Title: Danio rerio sult1st1 Cytosolic sulfotransferase 1

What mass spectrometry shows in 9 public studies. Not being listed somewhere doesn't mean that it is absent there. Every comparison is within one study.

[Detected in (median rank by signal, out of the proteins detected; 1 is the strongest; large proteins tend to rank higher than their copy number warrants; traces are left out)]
* atrium: #1100 of 5300 (1 study)
* eye: #880 of 2700 (1 study)
* larval trunk: #1300 of 5700 (1 study)
* ventricle: #1200 of 5000 (1 study)
* liver: #1400 of 5200 (1 study)
* sperm: #1600 of 4700 (1 study)
* endothelial cells: #1100 of 2000 (1 study)
* PAC2 cells: #2300 of 6400 (1 study)
* larva: #2200 of 6000 (1 study)
* embryo: #2600 of 7700 (1 study)

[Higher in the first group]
* day 18 (early stationary phase) vs day 7 (mid-exponential phase), in zebrafish PAC2 embryonic cell line cultured cells: 1.6× (n=3)